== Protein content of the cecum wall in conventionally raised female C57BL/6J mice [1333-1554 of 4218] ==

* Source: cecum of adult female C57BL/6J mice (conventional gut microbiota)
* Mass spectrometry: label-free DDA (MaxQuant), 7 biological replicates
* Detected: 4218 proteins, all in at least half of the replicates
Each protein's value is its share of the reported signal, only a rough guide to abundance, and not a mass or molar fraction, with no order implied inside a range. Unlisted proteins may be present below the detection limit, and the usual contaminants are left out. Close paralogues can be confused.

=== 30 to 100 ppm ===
* Aacs (Acetoacetyl-CoA synthetase)
* Abcf1 (ATP-binding cassette sub-family F member 1)
* Acaca (Acetyl-CoA carboxylase 1)
* Acbd3 (Golgi resident protein GCP60)
* Acin1 (Apoptotic chromatin condensation inducer in the nucleus)
* Acot2 (Acyl-coenzyme A thioesterase 2, mitochondrial)
* Actr1b (Beta-centractin)
* Acy1 (Aminoacylase-1)
* Adipoq (Adiponectin)
* Afg2a (ATPase family gene 2 protein homolog A)
* Akr1e2 (1,5-anhydro-D-fructose reductase)
* Aldh18a1 (Delta-1-pyrroline-5-carboxylate synthase)
* Aldh4a1 (Delta-1-pyrroline-5-carboxylate dehydrogenase, mitochondrial)
* Aldh5a1 (Succinate-semialdehyde dehydrogenase, mitochondrial)
* Ang4 (Angiogenin-4)
* Aoc1 (Diamine oxidase [copper-containing])
* Ap1g1 (AP-1 complex subunit gamma-1)
* Ap1m2 (AP-1 complex subunit mu-2)
* Apmap (Adipocyte plasma membrane-associated protein)
* Apoh (Beta-2-glycoprotein 1)
* Arl8a (ADP-ribosylation factor-like protein 8A)
* Asph (Aspartyl/asparaginyl beta-hydroxylase)
* Atad1 (Outer mitochondrial transmembrane helix translocase)
* Atad3a (ATPase family AAA domain-containing protein 3A)
* Atp6v1g1 (V-type proton ATPase subunit G 1)
* Bspry (B box and SPRY domain-containing protein)
* Bzw1 (eIF5-mimic protein 2)
* Cab39 (Calcium-binding protein 39)
* Cap2 (Adenylyl cyclase-associated protein 2)
* Casp8 (Caspase-8)
* Cd38 (ADP-ribosyl cyclase/cyclic ADP-ribose hydrolase 1)
* Cdc42bpb (Serine/threonine-protein kinase MRCK beta)
* Cdhr5 (Cadherin-related family member 5)
* Chp1 (Calcineurin B homologous protein 1)
* Cldn3 (Claudin-3)
* Cluh (Clustered mitochondria protein homolog)
* Cmbl (Carboxymethylenebutenolidase homolog)
* Cnnm4 (Metal transporter CNNM4)
* Col15a1 (Collagen alpha-1(XV) chain)
* Cops2 (COP9 signalosome complex subunit 2)
* Coq9 (Ubiquinone biosynthesis protein COQ9, mitochondrial)
* Coro7 (Coronin-7)
* Cp (Ceruloplasmin)
* Crocc (Rootletin)
* Ctbp1 (C-terminal-binding protein 1)
* Cyp2s1 (Cytochrome P450 2S1)
* Dbt (Lipoamide acyltransferase component of branched-chain alpha-keto acid dehydrogenase complex, mitochondrial)
* Dctn4 (Dynactin subunit 4)
* Dhrs1 (Dehydrogenase/reductase SDR family member 1)
* Dhrs4 (Dehydrogenase/reductase SDR family member 4)
* Diaph1 (Protein diaphanous homolog 1)
* Dnajc3 (DnaJ homolog subfamily C member 3)
* Dync1li2 (Cytoplasmic dynein 1 light intermediate chain 2)
* Dynlrb1 (Dynein light chain roadblock-type 1)
* Efemp1 (EGF-containing fibulin-like extracellular matrix protein 1)
* Eif3j1/Eif3j2 (Eukaryotic translation initiation factor 3 subunit J-A)
* Eif4a2 (Eukaryotic initiation factor 4A-II)
* Eif4e (Eukaryotic translation initiation factor 4E)
* Eif5b (Eukaryotic translation initiation factor 5B)
* Emd (Emerin)
* Eml1 (Echinoderm microtubule-associated protein-like 1)
* Epb41l1 (Band 4.1-like protein 1)
* Esyt2 (Extended synaptotagmin-2)
* Fahd1 (Oxaloacetate tautomerase FAHD1, mitochondrial)
* Farsa (Phenylalanine--tRNA ligase alpha subunit)
* Fblim1 (Filamin-binding LIM protein 1)
* Fbln1 (Fibulin-1)
* Fkbp3 (Peptidyl-prolyl cis-trans isomerase FKBP3)
* Fkbp5 (Peptidyl-prolyl cis-trans isomerase FKBP5)
* Flii (Protein flightless-1 homolog)
* Fmo5 (Flavin-containing monooxygenase 5)
* Fubp1 (Far upstream element-binding protein 1)
* G3bp2 (Ras GTPase-activating protein-binding protein 2)
* Galk2 (N-acetylgalactosamine kinase)
* Get3 (ATPase GET3)
* Glrx5 (Glutaredoxin-related protein 5, mitochondrial)
* Gmfb (Glia maturation factor beta)
* Gmps (GMP synthase [glutamine-hydrolyzing])
* Gnas (Guanine nucleotide-binding protein G(s) subunit alpha isoforms XLas)
* Gorasp2 (Golgi reassembly-stacking protein 2)
* Grb2 (Growth factor receptor-bound protein 2)
* Gsta1/Gsta2 (Glutathione S-transferase A1)
* Gstz1 (Maleylacetoacetate isomerase)
* Hacd3 (Very-long-chain (3R)-3-hydroxyacyl-CoA dehydratase 3)
* Hdhd2 (Haloacid dehalogenase-like hydrolase domain-containing protein 2)
* Hexb (Beta-hexosaminidase subunit beta)
* Hgs (Hepatocyte growth factor-regulated tyrosine kinase substrate)
* Higd1a (HIG1 domain family member 1A, mitochondrial)
* Hmga1 (High mobility group protein HMG-I/HMG-Y)
* Hmgcs1 (Hydroxymethylglutaryl-CoA synthase, cytoplasmic)
* Hnrnph2 (Heterogeneous nuclear ribonucleoprotein H2)
* Hnrnpul1 (Heterogeneous nuclear ribonucleoprotein U-like protein 1)
* Hpcal1 (Hippocalcin-like protein 1)
* Hsd17b12 (Very-long-chain 3-oxoacyl-CoA reductase)
* Hspa2 (Heat shock-related 70 kDa protein 2)
* Hspa4l (Heat shock 70 kDa protein 4L)
* Huwe1 (E3 ubiquitin-protein ligase HUWE1)
* Ifi35 (Interferon-induced 35 kDa protein homolog)
* Ighm (Immunoglobulin heavy constant mu)
* Ilvbl (2-hydroxyacyl-CoA lyase 2)
* Isoc1 (Isochorismatase domain-containing protein 1)
* Isoc2a (Isochorismatase domain-containing protein 2A)
* Jpt1 (Jupiter microtubule associated homolog 1)
* Kpna2 (Importin subunit alpha-1)
* L1cam (Neural cell adhesion molecule L1)
* Lamp1 (Lysosome-associated membrane glycoprotein 1)
* Ldb3 (LIM domain-binding protein 3)
* Lgmn (Legumain)
* Lrrfip1 (Leucine-rich repeat flightless-interacting protein 1)
* Lsp1 (Lymphocyte-specific protein 1)
* Lypla2 (Acyl-protein thioesterase 2)
* Map2k2 (Dual specificity mitogen-activated protein kinase kinase 2)
* Mapre2 (Microtubule-associated protein RP/EB family member 2)
* Mars1 (Methionine--tRNA ligase, cytoplasmic)
* Mcam (Cell surface glycoprotein MUC18)
* Mdp1 (Magnesium-dependent phosphatase 1)
* Metap1 (Methionine aminopeptidase 1)
* Mri1 (Methylthioribose-1-phosphate isomerase)
* Mtatp8 (ATP synthase F(0) complex subunit 8)
* Mtdh (Protein LYRIC)
* Mtx2 (Metaxin-2)
* Mydgf (Myeloid-derived growth factor)
* Myg1 (MYG1 exonuclease)
* Naprt (Nicotinate phosphoribosyltransferase)
* Nceh1 (Neutral cholesterol ester hydrolase 1)
* Ndufa11 (NADH dehydrogenase [ubiquinone] 1 alpha subcomplex subunit 11)
* Ndufa13 (NADH dehydrogenase [ubiquinone] 1 alpha subcomplex subunit 13)
* Ndufab1 (Acyl carrier protein, mitochondrial)
* Ndufb8 (NADH dehydrogenase [ubiquinone] 1 beta subcomplex subunit 8, mitochondrial)
* Ndufs7 (NADH dehydrogenase [ubiquinone] iron-sulfur protein 7, mitochondrial)
* Ndufv3 (NADH dehydrogenase [ubiquinone] flavoprotein 3, mitochondrial)
* Nipsnap3b (Protein NipSnap homolog 3B)
* Nmt1 (Glycylpeptide N-tetradecanoyltransferase 1)
* Nomo1 (BOS complex subunit NOMO1)
* Nop58 (Nucleolar protein 58)
* Nsdhl (Sterol-4-alpha-carboxylate 3-dehydrogenase, decarboxylating)
* Nudt4 (Diphosphoinositol polyphosphate phosphohydrolase 2)
* Nutf2 (Nuclear transport factor 2)
* Ociad1 (OCIA domain-containing protein 1)
* Ostf1 (Osteoclast-stimulating factor 1)
* Oxsr1 (Serine/threonine-protein kinase OSR1)
* P06330 (Ig heavy chain V region AC38 205.12)
* Pawr (PRKC apoptosis WT1 regulator protein)
* Pcbd1 (Pterin-4-alpha-carbinolamine dehydratase)
* Pcmt1 (Protein-L-isoaspartate(D-aspartate) O-methyltransferase)
* Pcna (Proliferating cell nuclear antigen)
* Pcp4 (Calmodulin regulator protein PCP4)
* Pea15 (Astrocytic phosphoprotein PEA-15)
* Pfas (Phosphoribosylformylglycinamidine synthase)
* Pkp4 (Plakophilin-4)
* Plgrkt (Plasminogen receptor (KT))
* Pnlip (Pancreatic triacylglycerol lipase)
* Pnpo (Pyridoxine-5'-phosphate oxidase)
* Pof1b (Protein POF1B)
* Pon2 (Serum paraoxonase/arylesterase 2)
* Ppm1g (Protein phosphatase 1G)
* Ppp1r14a (Protein phosphatase 1 regulatory subunit 14A)
* Ppp1r2 (Protein phosphatase inhibitor 2)
* Psmd5 (26S proteasome non-ATPase regulatory subunit 5)
* Psmd8 (26S proteasome non-ATPase regulatory subunit 8)
* Ptgr1 (Prostaglandin reductase 1)
* Ptgr2 (Prostaglandin reductase 2)
* Ptgr3 (Prostaglandin reductase-3)
* Rab18 (Ras-related protein Rab-18)
* Rab1b (Ras-related protein Rab-1B)
* Rab2a/Rab2b (Ras-related protein Rab-2A)
* Retnlb (Resistin-like beta)
* Rock2 (Rho-associated protein kinase 2)
* S100a13 (Protein S100-A13)
* Sarnp (SAP domain-containing ribonucleoprotein)
* Sbds (Ribosome maturation protein SBDS)
* Scfd1 (Sec1 family domain-containing protein 1)
* Sec61a1 (Protein transport protein Sec61 subunit alpha isoform 1)
* Septin5 (Septin-5)
* Septin8 (Septin-8)
* Sfxn3 (Sideroflexin-3)
* Slc25a35 (Solute carrier family 25 member 35)
* Slc26a2 (Sulfate transporter)
* Slc37a2 (Glucose-6-phosphate exchanger SLC37A2)
* Slc4a7 (Sodium bicarbonate cotransporter 3)
* Smpdl3a (Cyclic GMP-AMP phosphodiesterase SMPDL3A)
* Sncg (Gamma-synuclein)
* Snrnp40 (U5 small nuclear ribonucleoprotein 40 kDa protein)
* Snrpf (Small nuclear ribonucleoprotein F)
* Sntb2 (Beta-2-syntrophin)
* Snx1 (Sorting nexin-1)
* Snx3 (Sorting nexin-3)
* Srsf2 (Serine/arginine-rich splicing factor 2)
* Ssr4 (Translocon-associated protein subunit delta)
* Stat1 (Signal transducer and activator of transcription 1)
* Stat3 (Signal transducer and activator of transcription 3)
* Stim1 (Stromal interaction molecule 1)
* Stmn1 (Stathmin)
* Sub1 (Activated RNA polymerase II transcriptional coactivator p15)
* Swap70 (Switch-associated protein 70)
* Syap1 (Synapse-associated protein 1)
* Sypl1 (Synaptophysin-like protein 1)
* Tbcb (Tubulin-folding cofactor B)
* Tecr (Very-long-chain enoyl-CoA reductase)
* Thop1 (Thimet oligopeptidase)
* Timm50 (Mitochondrial import inner membrane translocase subunit TIM50)
* Tln2 (Talin-2)
* Tm9sf3 (Transmembrane 9 superfamily member 3)
* Tmed2 (Transmembrane emp24 domain-containing protein 2)
* Tmed9 (Transmembrane emp24 domain-containing protein 9)
* Tnks1bp1 (182 kDa tankyrase-1-binding protein)
* Tomm40 (Mitochondrial import receptor subunit TOM40 homolog)
* Tor1aip2 (Torsin-1A-interacting protein 2)
* Tpd52l2 (Tumor protein D54)
* Tpp2 (Tripeptidyl-peptidase 2)
* Trim25 (E3 ubiquitin/ISG15 ligase TRIM25)
* Tsfm (Elongation factor Ts, mitochondrial)
* Uba2 (SUMO-activating enzyme subunit 2)
* Ube2i (SUMO-conjugating enzyme UBC9)
* Ube2m (NEDD8-conjugating enzyme Ubc12)
* Uchl3 (Ubiquitin carboxyl-terminal hydrolase isozyme L3)
* Ugt1a1 (UDP-glucuronosyltransferase 1A1)
* Ush1c (Harmonin)
* Usp7 (Ubiquitin carboxyl-terminal hydrolase 7)
* Vps4b (Vacuolar protein sorting-associated protein 4B)
* Vps52 (Vacuolar protein sorting-associated protein 52 homolog)
* Ybx3 (Y-box-binding protein 3)